Homo sapiens Protein FAM241B (FAM241B)

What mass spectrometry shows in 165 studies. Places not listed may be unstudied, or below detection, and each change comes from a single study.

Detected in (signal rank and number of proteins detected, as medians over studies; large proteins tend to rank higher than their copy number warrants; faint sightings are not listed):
iPSC-derived midbrain dopaminergic neurons: #1600 of 6800 (2 studies, 760 to 2500)
cerebellum: #1200 of 3800 (3 studies, 1200 to 2200)
embryonic stem cells: #1900 of 7200 (3 studies, 1800 to 6500)
colon cancer cells: #1900 of 6100 (1 study)
NCI-H660 cells: #2300 of 9500 (1 study)
iPSC-derived dopaminergic neurons: #2300 of 8800 (1 study)
brain: #1600 of 3800 (3 studies, 1400 to 1600)
temporal lobe: #1800 of 3800 (1 study)
hESC-derived organoids: #2400 of 7200 (1 study)
induced hepatocytes: #2200 of 5900 (1 study)
teratoma: #1700 of 3400 (1 study)
iPSC-derived cardiomyocytes: #3200 of 11000 (1 study)
glioblastoma primary cells: #1700 of 3200 (1 study)
white matter: #1800 of 3600 (1 study)
perirhinal cortex: #2200 of 4900 (1 study)
stem cell-derived islets: #2100 of 4700 (1 study)
Jurkat cells: #2700 of 7500 (5 studies, 1300 to 5800)
OV231 cells: #2600 of 7200 (1 study)
HT-29 cells: #3000 of 8600 (2 studies, 2800 to 3100)
CA1 region of hippocampus: #2400 of 5300 (1 study)
CD4+ T cells: #2900 of 7700 (1 study)
induced neurons: #2800 of 6500 (2 studies, 980 to 4600)
MCF-7 cells: #3200 of 7600 (8 studies, middle half 2900 to 3500)
substantia nigra: #2600 of 5000 (2 studies, 1800 to 3400)
22Rv1 cells: #2600 of 4900 (3 studies, 2100 to 3100)
medulloblastoma tumor: #3500 of 8300 (1 study)
OVCAR-8 cells: #3000 of 6000 (1 study)
hippocampus: #2700 of 4800 (3 studies, 2600 to 2800)
iPSC-derived cardiomyocyte differentiation culture: #2600 of 4400 (1 study)
DU145 cells: #3100 of 6200 (2 studies, 2600 to 3500)
PC-3 cells: #3300 of 7200 (6 studies, 2000 to 4700)
A549-ACE2 cells: #3000 of 5700 (1 study)
frontal cortex: #2600 of 4100 (3 studies, 1500 to 3900)
HCT116 cells: #3200 of 6100 (11 studies, middle half 2800 to 3700)
SK-MEL-147 cells: #3600 of 8000 (1 study)
temporal cortex: #3000 of 5300 (1 study)
SK-N-BE(2) cells: #3500 of 7600 (1 study)
A1847 cells: #2700 of 4400 (1 study)
PEO1 cells: #3300 of 6300 (1 study)
interventricular septum: #3100 of 5400 (1 study)
induced pluripotent stem cells: #3800 of 7900 (6 studies, 1700 to 5800)
cerebral cortex: #3300 of 5600 (3 studies, 2500 to 3300)
OVCAR-3 cells: #4100 of 8700 (2 studies, 3900 to 4300)
DLD-1 cells: #4300 of 9300 (2 studies, 3400 to 5100)
NCI-H2030 cells: #3600 of 6500 (2 studies, 2900 to 4200)
cerebral organoids: #3900 of 7700 (2 studies, 3800 to 4000)
U2OS cells: #4000 of 8100 (4 studies, 2500 to 5400)
A549-ACE2 cells (Homo sapiens with Severe acute respiratory syndrome-related coronavirus): #3400 of 5700 (1 study)
entorhinal cortex: #3100 of 4800 (1 study)
MDA-MB-468 cells: #4700 of 11000 (1 study)
neurons: #3500 of 5800 (1 study)
HEK293 cells: #3900 of 7300 (11 studies, middle half 3500 to 5400)
HEK293T cells: #3900 of 7200 (9 studies, middle half 3000 to 4100)
medulloblastoma: #4100 of 7700 (2 studies, 3400 to 4800)
NB1 cells: #4300 of 8300 (2 studies, 3200 to 5400)
A549-ACE2 cells (Homo sapiens with Severe acute respiratory syndrome coronavirus 2): #3500 of 5700 (1 study)
skin tumor: #3800 of 6500 (1 study)
cultured cancer cells: #4300 of 8300 (1 study)
UM-UC-3 cells: #3400 of 5200 (1 study)
LNCaP cells: #3900 of 6700 (3 studies, 3800 to 4200)
head and neck squamous cell carcinoma tumor: #4700 of 9200 (1 study)
OE33 cells: #3700 of 5500 (1 study)
T-REx-293 cells: #3600 of 5200 (1 study)
A431 cells: #4000 of 6200 (2 studies, 2500 to 5500)
Panc-1 cells: #4500 of 7800 (3 studies, 3600 to 4700)
iPSC-derived neurons: #4200 of 6900 (3 studies, 3200 to 5300)
RKO cells: #4200 of 6300 (2 studies, 3700 to 4700)
hippocampal graft (Homo sapiens with Mus musculus): #4700 of 7600 (1 study)
MIA PaCa-2 cells: #5000 of 8600 (1 study)
Huh7 cells: #5100 of 9000 (4 studies, 4200 to 6400)
EBC-1 cells: #4600 of 7100 (1 study)
neural stem cells: #5100 of 8400 (2 studies, 4200 to 6000)
patient-derived tumoroids: #4600 of 6600 (1 study)
A549 cells (Homo sapiens with Influenza A virus): #5300 of 8600 (1 study)
OV81.2 cells: #4900 of 7200 (1 study)
colon organoids: #5000 of 7500 (1 study)
embryoid bodies: #5700 of 9500 (1 study)
prostate cancer cells: #5800 of 9600 (1 study)
A549 cells: #5400 of 8000 (5 studies, 3000 to 6000)
HAP1 cells: #5800 of 9000 (2 studies, 5600 to 6000)

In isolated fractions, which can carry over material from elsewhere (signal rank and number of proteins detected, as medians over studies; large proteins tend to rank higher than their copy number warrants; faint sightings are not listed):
caudate nucleus, extracellular vesicles: #240 of 840 (1 study)
HEK293 cells, mitochondria: #1200 of 7000 (2 studies, 1000 to 1400)
Kelly cells, plasma membrane: #950 of 3400 (1 study)
neuroblastoma xenograft, plasma membrane: #1200 of 4400 (1 study)
A549 cells, early endosomes (Homo sapiens with Influenza A virus): #1700 of 7400 (1 study)

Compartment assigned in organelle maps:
endoplasmic reticulum: HEK293 cells
plasma membrane: A549 cells

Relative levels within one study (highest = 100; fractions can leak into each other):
prostate cancer cell lines 100, endometrium cancer cell lines 72, urinary tract cancer cells 55, esophagus cancer cell lines 49, down to haematopoietic and lymphoid cancer cell lines 12
HCC1187 cells 100, LCC2 cells 60, HCC1954 cells 49, HCC1937 cells 46, down to BT-549 cells 36
HCC2157 cells 100, MDA-MB-468 cells 91, HCC1937 cells 81, MDA-MB-453 cells 74, down to MDA-MB-231 cells 53
Jurkat cells 100, HEK293T cells 66, CAL-33 cells 44, SK-N-AS cells 16
PH5CH hepatocytes 100, HuH-6 cells 98, SNU-182 cells 73, PLC/PRF/5 cells 69, down to HepG2 cells 14
Jurkat cells 100, SK-MEL-147 cells 95, MCF7 cells 85, NCI-H2030 cells 68, down to K562 cells 12
PH5CH cells 100, Huh-6 cells 99, SNU-182 cells 74, PLC/PRF/5 cells 69, down to HepG2 cells 14
fractions of MDA-MB-231 cells: large extracellular vesicles 100, motile vesicles 70, blebbisomes 64, small extracellular vesicles 18

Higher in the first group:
adrenal gland tissue from children | adrenocortical tumour vs normal adrenal tissue | 1.6x (n=32)
human Calu-3 cells | SARS-CoV-2 infection (24 h) vs mock | 1.4x (n=3)
cultured human cells (FamC set) | Torin plus ATR inhibitor vs Torin alone | 1.4x (n=4)
human HCT116 colorectal cancer cells | BRG1 knockout after 8 months vs early time point | 2x (n=2)
human HCT116 cells with auxin-inducible degron-tagged UPF1 | auxin-induced UPF1 depletion (12 h) vs DMSO | 1.9x (n=3)
human HCT116 cells with auxin-inducible degron-tagged UPF1 | auxin-induced UPF1 depletion (15 h) vs DMSO | 1.8x (n=5)
human HCT116 cells with auxin-inducible degron-tagged UPF1 | auxin-induced UPF1 depletion (18 h) vs DMSO | 1.9x (n=5)
human HCT116 cells with auxin-inducible degron-tagged UPF1 | auxin-induced UPF1 depletion (24 h) vs DMSO | 2.3x (n=4)
human HEK293 Flp-In T-REx cells with tetracycline-induced KRAS-APEX2 fusion | KRAS G12D vs wild-type KRAS expression | 1.8x (n=3)
human HEK293T cells | chronic heat stress 39 °C for 1 day vs 37 °C, Hsp90α knockout | 1.5x (n=3)
human HEK293T cells | chronic heat stress 39 °C for 4 days vs 37 °C, Hsp90α knockout | 1.5x (n=3)
human HMC3 microglial cells | Torin2 (24 h) vs DMSO | 2x (n=3)
human HT-29 colorectal adenocarcinoma cells | CAVIN1 knockdown vs non-targeting control siRNA | 1.5x (n=6)
human HT-29 colorectal adenocarcinoma cells | 25 µM mitragynine (24 h) vs DMSO vehicle | 1.9x (n=5)
human HT-29 colorectal adenocarcinoma cells | 50 µM mitragynine (24 h) vs DMSO vehicle | 2.2x (n=5)
human Huh7 hepatoma cells | 10 mM FAC with copper vs untreated | 1.6x (n=4)
human hiPSC-derived Ngn2-induced neurons vs human hiPSCs | Ngn2-induced neurons (18 days) vs hiPSCs | 2.5x (n=2)
human iPSC-derived NGN2-induced glial-free excitatory neurons (igNeurons) differentiated from iPSCs | 9 days of differentiation vs undifferentiated iPSCs | 4x (n=3)
human iPSC-derived NGN2-induced glial-free excitatory neurons (igNeurons) differentiated from iPSCs | day 40 neurons vs undifferentiated iPSCs | 3.9x (n=3)
human induced pluripotent stem cells 201B7 vs human dermal fibroblasts HDF1388 in culture | iPSC 201B7 vs parental dermal fibroblasts | quantified only in iPSC (n=3)
human KOLF2.1J iPSCs differentiated into neurons in culture | day 7 of neuronal differentiation vs undifferentiated iPSCs | 3.5x (n=5)
human KOLF2.1J iPSCs differentiated into neurons in culture | day 10 of neuronal differentiation vs undifferentiated iPSCs | 5.4x (n=5)
human KOLF2.1J iPSCs differentiated into neurons in culture | day 14 of neuronal differentiation vs undifferentiated iPSCs | 13x (n=5)
human KOLF2.1J iPSCs differentiated into neurons in culture | day 21 of neuronal differentiation vs undifferentiated iPSCs | 12x (n=5)
human KOLF2.1J iPSCs differentiated into neurons in culture | day 28 of neuronal differentiation vs undifferentiated iPSCs | 11x (n=5)
human Ff-I01 iPSCs differentiated into hepatocyte-like cells in 2D culture | day 4 of differentiation vs day 0 iPSCs | 1.9x (n=2)
human Ff-I01 iPSCs differentiated into hepatocyte-like cells in 2D culture | day 7 of differentiation vs day 0 iPSCs | 3.2x (n=3)
human Ff-I01 iPSCs differentiated into hepatocyte-like cells in 2D culture | day 9 of differentiation vs day 0 iPSCs | 3.2x (n=3)
human Ff-I01 iPSCs differentiated into hepatocyte-like cells in 2D culture | day 11 of differentiation vs day 0 iPSCs | 2.9x (n=3); this study has 3 more such comparisons
human LNCaP prostate cancer cells vs human RWPE-1 benign prostate epithelial cells | LNCaP prostate cancer cells vs benign RWPE-1 cells, both in MEM | quantified only in LNCaP (n=3)
human LUHMES cells differentiated towards neurons in culture | day 15 of differentiation vs day 0, wild type | quantified only in WT day 15 (n=3)
human MCF7 breast cancer cells | long-term estrogen-deprived (LTED) vs parental, both serum-starved and unstimulated | 2.5x (n=3)
human MCF7 breast cancer cells | tamoxifen-resistant (TAMR) vs parental, both serum-starved and unstimulated | 1.9x (n=3)
human MCF7 breast cancer cells | long-term estrogen-deprived (LTED) cells in their own estrogen-free medium vs parental cells in normal medium | 2.4x (n=3)
human MCF7 breast cancer cells | long-term estrogen deprivation vs parental regular medium | 1.7x (n=3)
human high-grade serous ovarian cancer cells | MEK inhibitor (72 h) vs DMSO | 2.4x (n=3)
human PaTu-8902 pancreatic cancer cells | 5 uM brequinar (24 h) vs DMSO | 1.4x (n=3)
human PaTu-8902 pancreatic cancer cells | 500 nM brequinar (7 days) vs DMSO | 1.7x (n=3)
human PaTu-8902 pancreatic cancer cells | 5 uM brequinar (7 days) vs DMSO | 1.4x (n=3)
human PC3 prostate cancer cells vs human RWPE-1 benign prostate epithelial cells | PC3 prostate cancer cells vs benign RWPE-1 cells, both in MEM | quantified only in PC3 (n=3)
human SH-SY5Y neuroblastoma cells | differentiated vs undifferentiated, wild type | 6x (n=3)

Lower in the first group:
human A1847 ovarian cancer cells | thalidomide-degrader-resistant vs parental | 1.7x (n=4)
cultured human cells (FamC set) | Torin vs DMSO | 1.8x (n=4)
cultured human cells (FamB set) | Torin vs DMSO | 2x (n=4)
embryoid bodies differentiated from human hi12 iPSCs vs human hi12 induced pluripotent stem cells | embryoid bodies vs iPSCs | 3.1x (n=3)
mitoplasts from human HEK293 cells | ATPAF1, ATPAF2 and FMC1 triple knockout vs wild type | 2x (n=2)
H9 human embryonic stem cells differentiating into induced neurons by NGN2 induction | day 2 vs day 0 of neuronal differentiation | 1.5x (n=2)
H9 human embryonic stem cells differentiating into induced neurons by NGN2 induction | day 4 vs day 0 of neuronal differentiation | 2.5x (n=2)
H9 human embryonic stem cells differentiating into induced neurons by NGN2 induction | day 6 vs day 0 of neuronal differentiation | 2.5x (n=2)
H9 human embryonic stem cells differentiating into induced neurons by NGN2 induction | day 8 vs day 0 of neuronal differentiation | 2x (n=2); this study has 2 more such comparisons
human induced pluripotent stem cells differentiated into keratinocytes in culture | day 17 of differentiation vs day 0 | 1.6x (n=5)
human iPSC-derived (KOLF2.1J) neurons differentiated for 21 days | H1N1 (MOI 5, 48 h) vs mock infection | 1.7x (n=3)
human iPSC-derived (KOLF2.1J) neurons differentiated for 21 days | H1N1 (MOI 5, 5 days) vs mock infection | 2.1x (n=3)
human iPSC-derived (KOLF2.1J) neurons differentiated for 21 days | HSV-1 (MOI 1, 5 days) vs mock infection | 2.6x (n=3)
membrane proteins from human lung adenocarcinoma cell lines | CL1-5 cell line vs CL1-0 cell line | 3.3x (n=3)
human NCI-H1944 lung adenocarcinoma cells | IFN-γ (48 h) vs no IFN-γ, both with negative control siRNA | 1.6x (n=3)
human PC-3 prostate cancer cells | β-boswellic acid (50 µM, 48 h) vs untreated | 1.6x (n=3)

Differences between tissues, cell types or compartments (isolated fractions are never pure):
Homo sapiens A549 cells | late vs early endosomes, infected without amphotericin B | 1.9x lower (n=3)
Homo sapiens | HepG2 cells vs PH5CH hepatocytes | 6.8x lower (n=3)
Homo sapiens | HLE cells vs PH5CH hepatocytes | 2x lower (n=3)
Homo sapiens | hiPS cells vs HEK293 cells, both carrying inducible KRAB-dCas9 | 25x higher (n=3)
extracellular vesicles from human MDA-MB-231 breast cancer cells | MoVes vs small EVs | 4.1x higher (n=3)

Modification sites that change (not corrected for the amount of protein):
S28 phosphorylation (Q96D05): human hepatocellular carcinoma cells, phosphopeptide-enriched | glucagon vs vehicle | 3.8x higher (n=4)